== Cul4b (Cullin-4B), Mus musculus (entries 1 to 174 of 349) ==

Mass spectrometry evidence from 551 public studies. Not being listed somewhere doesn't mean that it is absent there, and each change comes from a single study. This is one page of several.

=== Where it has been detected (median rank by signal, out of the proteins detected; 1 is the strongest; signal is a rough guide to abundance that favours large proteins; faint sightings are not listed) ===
- germinal vesicle oocytes	no. 230 of 3800 (2 studies, 210 to 250)
- spermatogonia	no. 360 of 5900 (2 studies, 180 to 540)
- Th17 cells	no. 380 of 6000 (1 study)
- metaphase II oocytes	no. 200 of 1600 (1 study)
- B16-F10 cells	no. 440 of 7400 (1 study)
- 8-cell embryo	no. 230 of 1900 (4 studies, 180 to 510)
- ML-1 cells	no. 440 of 7000 (1 study)
- 2-cell embryo	no. 230 of 1800 (2 studies, 220 to 240)
- 4-cell embryo	no. 230 of 1700 (4 studies, 180 to 480)
- 1-cell embryo	no. 250 of 2000 (2 studies, 210 to 280)
- gastruloids	no. 410 of 5000 (1 study)
- oocytes	no. 270 of 2000 (9 studies, middle half 210 to 330)
- primary neurons	no. 630 of 9200 (1 study)
- MII oocytes	no. 450 of 3800 (4 studies, 250 to 750)
- mini-oocytes	no. 600 of 6000 (1 study)
- anterior presomitic mesoderm	no. 680 of 7500 (1 study)
- full-grown oocytes	no. 440 of 3200 (2 studies, 440 to 450)
- KPK cells	no. 470 of 3700 (1 study)
- posterior presomitic mesoderm	no. 680 of 7400 (1 study)
- late 2-cell embryo	no. 610 of 5200 (2 studies, 490 to 720)
- lung fibroblasts	no. 710 of 7100 (1 study)
- somites	no. 740 of 7500 (1 study)
- embryo head	no. 740 of 7400 (1 study)
- oocytes and preimplantation embryos	no. 440 of 2600 (1 study)
- B16 cells	no. 650 of 5600 (1 study)
- spinal cord neural stem cells	no. 640 of 5400 (1 study)
- embryonic stem cells	no. 620 of 5000 (25 studies, middle half 350 to 810)
- late 1-cell embryo	no. 640 of 5200 (2 studies, 480 to 800)
- LLC cells	no. 660 of 5500 (1 study)
- fibroblasts	no. 740 of 6400 (2 studies, 620 to 860)
- spinal cord stem cell cultures	no. 660 of 4900 (1 study)
- thalamus	no. 890 of 8800 (1 study)
- spermatocytes	no. 800 of 7000 (1 study)
- CGR8 cells	no. 750 of 6000 (1 study)
- lymph node T cells	no. 810 of 7000 (1 study)
- embryo	no. 720 of 5400 (2 studies, 690 to 740)
- activated B cells	no. 870 of 7800 (2 studies, 560 to 1200)
- morula	no. 490 of 2400 (4 studies, 270 to 1100)
- blood progenitor cells	no. 900 of 8300 (1 study)
- pluripotent stem cells	no. 900 of 7000 (1 study)
- forebrain	no. 970 of 7600 (1 study)
- MH22a cells	no. 900 of 6300 (1 study)
- retinal progenitor cells	no. 800 of 4700 (1 study)
- head	no. 880 of 5800 (1 study)
- kidney medullary cells	no. 800 of 4200 (1 study)
- AML cells	no. 920 of 5600 (1 study)
- Pfa1 cells	no. 800 of 4100 (1 study)
- MIN6 cells	no. 970 of 5600 (2 studies, 960 to 980)
- skin fibroblasts	no. 950 of 5400 (1 study)
- KP-1 cells	no. 790 of 3600 (1 study)
- neocortex	no. 950 of 5100 (1 study)
- iKras PDAC cells	no. 970 of 5100 (1 study)
- Th2 cells	no. 1200 of 7200 (2 studies, 860 to 1500)
- reticulocytes	no. 620 of 2000 (1 study)
- blastocyst	no. 910 of 4300 (4 studies, 670 to 2100)
- T-cell blasts	no. 900 of 4100 (1 study)
- LM3 cells	no. 1100 of 5800 (1 study)
- cortical astrocytes	no. 1100 of 6500 (1 study)
- CLU177 cells	no. 900 of 4100 (1 study)
- neural progenitor cells	no. 970 of 4600 (2 studies, 830 to 1100)
- N9 microglia	no. 1100 of 6300 (1 study)
- liver sinusoidal endothelial cells	no. 1200 of 6500 (1 study)
- immortalized bone marrow-derived macrophages	no. 1100 of 5100 (3 studies, 840 to 2100)
- MPC3 cells	no. 750 of 2500 (1 study)
- spleen B cells	no. 1200 of 5900 (2 studies, 1100 to 1200)
- MutuDC cells	no. 1200 of 6400 (1 study)
- T cells	no. 1200 of 6100 (3 studies, 1100 to 2100)
- muscle satellite cells	no. 800 of 2700 (1 study)
- dorsal root ganglion	no. 1400 of 7900 (3 studies, 440 to 2100)
- testis	no. 1200 of 5500 (8 studies, middle half 960 to 1400)
- tail tendon	no. 780 of 2300 (1 study)
- bone marrow pro/pre-B cells	no. 1000 of 4200 (1 study)
- neural retina	no. 1300 of 6200 (2 studies, 1200 to 1400)
- Ba/F3 cells	no. 1100 of 4900 (3 studies, 860 to 1600)
- cytotoxic T cells	no. 1300 of 6600 (5 studies, 860 to 1600)
- B cells	no. 1300 of 6000 (3 studies, 370 to 1500)
- C2C12 cells	no. 1300 of 6100 (2 studies, 1200 to 1500)
- BV-2 cells	no. 1300 of 6000 (5 studies, 1100 to 1800)
- thoracic aorta	no. 1500 of 7900 (1 study)
- gastric epithelial cells	no. 1200 of 4400 (1 study)
- midbrain	no. 1200 of 5100 (1 study)
- cultured hippocampal neurons	no. 1200 of 4400 (1 study)
- neural stem cells	no. 1100 of 4000 (3 studies, 680 to 1800)
- Hepa 1-6 cells	no. 1500 of 7800 (1 study)
- tenocytes	no. 1400 of 6200 (1 study)
- cardiac endothelial cells	no. 850 of 2100 (1 study)
- lung adenocarcinoma cells	no. 1400 of 5500 (1 study)
- embryonic fibroblasts	no. 1400 of 5300 (22 studies, middle half 1000 to 1800)
- lung tumor-derived cells	no. 800 of 1800 (1 study)
- MEF cells	no. 1400 of 5100 (1 study)
- NIH-3T3 cells	no. 1400 of 5300 (6 studies, 960 to 2300)
- activated splenocytes	no. 1400 of 5000 (1 study)
- preCFU-E bone marrow progenitors	no. 1300 of 4400 (1 study)
- immortalized macrophages	no. 1400 of 4900 (1 study)
- bone marrow inflammatory monocytes	no. 1600 of 6700 (1 study)
- brainstem	no. 1400 of 5000 (2 studies, 720 to 2100)
- induced regulatory T cells	no. 1300 of 3800 (1 study)
- glomeruli	no. 2000 of 9700 (1 study)
- preMegE bone marrow progenitors	no. 1300 of 4200 (1 study)
- CD4+ T cells	no. 1700 of 7100 (7 studies, 490 to 2500)
- preosteoclasts	no. 1500 of 5600 (1 study)
- NSC-34 cells	no. 1600 of 6300 (1 study)
- naive CD4+ T cells	no. 1300 of 3800 (3 studies, 820 to 1800)
- saliva	no. 1100 of 2700 (1 study)
- round spermatids	no. 1600 of 6100 (2 studies, 1600 to 1700)
- AML12 cells	no. 1300 of 4100 (3 studies, 1300 to 1500)
- cerebral cortex	no. 1500 of 5000 (11 studies, middle half 1200 to 2500)
- thymus	no. 1900 of 7800 (3 studies, 1200 to 2500)
- reprogrammed hepatocytes	no. 1300 of 3800 (1 study)
- brain	no. 1600 of 5400 (35 studies, middle half 1100 to 2700)
- prefrontal cortex	no. 1600 of 5600 (4 studies, 1400 to 1800)
- small cell lung cancer cells	no. 1600 of 5700 (1 study)
- cortical neurons (Mus musculus with West Nile virus)	no. 1500 of 4800 (1 study)
- striatum	no. 1600 of 5700 (7 studies, 770 to 2600)
- kidney glomerulus	no. 2000 of 8800 (1 study)
- bone marrow monocytes	no. 1400 of 4100 (1 study)
- sciatic nerve	no. 1800 of 6400 (5 studies, 1300 to 4200)
- pancreas	no. 1900 of 7000 (3 studies, 1400 to 3200)
- podocytes	no. 1700 of 5500 (2 studies, 1200 to 2100)
- naive CD8+ T cells	no. 1600 of 4700 (2 studies, 1400 to 1700)
- hypothalamus	no. 1800 of 6200 (6 studies, 1100 to 3400)
- cortical neurons	no. 1800 of 5800 (6 studies, 800 to 3000)
- cortex	no. 1800 of 5400 (2 studies, 1400 to 2100)
- cortical cultures	no. 1600 of 4200 (1 study)
- CD8+ T cells	no. 2000 of 6500 (14 studies, middle half 1300 to 2100)
- bEnd.3 cells	no. 1800 of 5300 (2 studies, 1000 to 2500)
- activated CD4+ T cells	no. 1700 of 4600 (2 studies, 1400 to 1900)
- dentate gyrus granule cell layer	no. 1500 of 3700 (1 study)
- hippocampal CA pyramidal cell layer	no. 1500 of 3800 (1 study)
- GT1-7 cells	no. 1500 of 3700 (1 study)
- neuroblastoma tumor	no. 2300 of 8200 (2 studies, 1900 to 2700)
- spleen	no. 2100 of 7000 (10 studies, middle half 1600 to 2600)
- skeletal muscle	no. 1900 of 5700 (2 studies, 1100 to 2800)
- cortical projection neurons	no. 980 of 1400 (1 study)
- frontal cortex	no. 1900 of 5400 (2 studies, 1700 to 2100)
- bone marrow neutrophils	no. 1700 of 4200 (1 study)
- ovary	no. 2200 of 6900 (2 studies, 730 to 3600)
- spinal cord	no. 1600 of 3500 (3 studies, 600 to 2200)
- natural killer cells	no. 1800 of 4600 (1 study)
- spinal cord macrophages	no. 2500 of 8400 (1 study)
- Hoxb8 progenitor cells	no. 1900 of 4800 (1 study)
- peritoneal mast cells	no. 1900 of 4700 (1 study)
- corpus callosum	no. 2000 of 5100 (2 studies, 1600 to 2300)
- blood myeloid cells	no. 2100 of 6000 (1 study)
- colon epithelial cells	no. 2100 of 5800 (4 studies, 1100 to 2700)
- spleen T cells	no. 1600 of 3300 (1 study)
- BMA3.1A7 cells	no. 2000 of 5500 (1 study)
- Pfa1 embryonic fibroblasts	no. 1200 of 1900 (1 study)
- forebrain excitatory neurons	no. 1900 of 4700 (1 study)
- paw skin	no. 2300 of 6900 (2 studies, 1500 to 3100)
- pancreatic islets	no. 2100 of 5900 (5 studies, 640 to 3700)
- pre-B cells	no. 1600 of 3100 (1 study)
- hippocampus	no. 2000 of 4800 (32 studies, middle half 1500 to 2800)
- primary myoblasts	no. 2000 of 5000 (2 studies, 1400 to 2700)
- cortical cultures (Mus musculus with Human alphaherpesvirus 1)	no. 1800 of 4100 (1 study)
- hepatoma cells	no. 2700 of 8600 (1 study)
- cancer-associated fibroblasts	no. 2200 of 5500 (1 study)
- retina	no. 2000 of 4500 (9 studies, middle half 1600 to 2500)
- mIMCD-3 cells	no. 2100 of 5100 (2 studies, 1800 to 2400)
- pancreatic cancer organoids	no. 2100 of 5100 (1 study)
- brain endothelial cells	no. 2100 of 4900 (4 studies, 1600 to 3100)
- olfactory bulb	no. 1800 of 3600 (3 studies, 1600 to 2400)
- fetal liver HSPCs	no. 1700 of 3300 (1 study)
- hippocampal neurons	no. 2700 of 8000 (1 study)
- lineage-negative bone marrow cells	no. 1900 of 4000 (1 study)
- peritoneal exudate cells	no. 2100 of 4700 (1 study)
- J774A.1 cells	no. 2300 of 5900 (1 study)
- subcutaneous adipose tissue	no. 2900 of 8700 (1 study)
- intestinal organoids	no. 2300 of 5300 (2 studies, 2000 to 2500)
- hepatocytes	no. 2700 of 7700 (2 studies, 970 to 4500)
- muscle stem cells	no. 2400 of 5900 (2 studies, 2100 to 2600)
- bone marrow-derived macrophages	no. 2500 of 6200 (8 studies, middle half 2000 to 3000)
- inhibitory forebrain neurons	no. 1900 of 3800 (1 study)
- cerebellum	no. 2500 of 6000 (7 studies, 990 to 4100)